# Serine palmitoyltransferase 1 (sptl-1), Caenorhabditis elegans [P91079]

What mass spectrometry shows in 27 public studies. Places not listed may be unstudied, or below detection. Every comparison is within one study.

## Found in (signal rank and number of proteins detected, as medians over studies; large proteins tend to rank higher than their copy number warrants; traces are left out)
intestine	rank 240 of 2100 (1 study)
young adult	rank 650 of 4900 (3 studies, 370 to 1300)
whole animal	rank 670 of 5000 (3 studies, 510 to 1200)
whole body	rank 690 of 5100 (7 studies, 630 to 1200)
L4 larva	rank 790 of 3800 (2 studies, 690 to 890)
gravid adult	rank 900 of 3400 (1 study)
whole organism	rank 1000 of 4100 (6 studies, 730 to 2700)
larva	rank 1100 of 3300 (1 study)
adult worm	rank 1000 of 2100 (1 study)

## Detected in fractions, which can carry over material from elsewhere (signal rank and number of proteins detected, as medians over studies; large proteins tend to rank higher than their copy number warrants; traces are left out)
L4 larva, mitochondria	rank 180 of 5900 (1 study)
whole animal, polysomes	rank 600 of 2900 (1 study)
whole animal, insoluble fraction	rank 710 of 3900 (1 study)
whole-animal lysate, insoluble fraction	rank 640 of 2700 (1 study)

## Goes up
L3 larvae (exiting dauer) vs dauer larvae, in whole daf-2(e1370) mutant Caenorhabditis elegans larvae: 12× (n=3)

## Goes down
adult day 10 vs adult day 1, in single whole adult Caenorhabditis elegans worms: 2.3× (n=10)
adult day 10 vs adult day 5, in single whole adult Caenorhabditis elegans worms: 2× (n=10)
UV-B (60 mJ/cm2, 6 h) vs mock treatment, in whole L1 larvae of Caenorhabditis elegans (wild type N2): 3.3× (n=5)
UV-B (60 mJ/cm2, 6 h) vs mock treatment, in whole L1 larvae of Caenorhabditis elegans lin-52(n771) mutants: 3.4× (n=5)
day 6 vs day 0, wild type, in insoluble protein aggregates from Caenorhabditis elegans: 1.5× (n=3)
added Sip1 vs no added chaperone, in soluble fraction of lysate from non-synchronized hsp-17 deletion Caenorhabditis elegans heated at 37 °C: 1.7× (n=4)
day 5 vs day 1 of adulthood, wild type, in whole adult C. elegans worms: 2.8× (n=4)
day 15 vs day 1 of adulthood, wild type, in whole adult C. elegans worms: 4.1× (n=4)
200 µg/mL silica nanoparticles vs water mock control, in whole 4-day-old adult Caenorhabditis elegans EG1285 unc-47p::GFP GABAergic reporter worms: 1.8× (n=6)

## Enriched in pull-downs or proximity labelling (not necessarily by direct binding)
Sip1 pull-down vs pre-immune serum control, at 20 °C, in antiserum co-immunoprecipitations from lysate of mixed-stage Caenorhabditis elegans worms: 2.7× (n=3)
Hsp16.2 pull-down vs pre-immune serum control, at 20 °C, in antiserum co-immunoprecipitations from lysate of mixed-stage Caenorhabditis elegans worms: 2.6× (n=3)

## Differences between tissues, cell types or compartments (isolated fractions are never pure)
gonad vs intestine, single-worm tissue, in Caenorhabditis elegans: 42× lower (n=6)
gonad vs intestine, tissue pooled from five worms, in Caenorhabditis elegans: 75× lower (n=4)
gonad vs intestine, in Caenorhabditis elegans: 160× lower (n=3)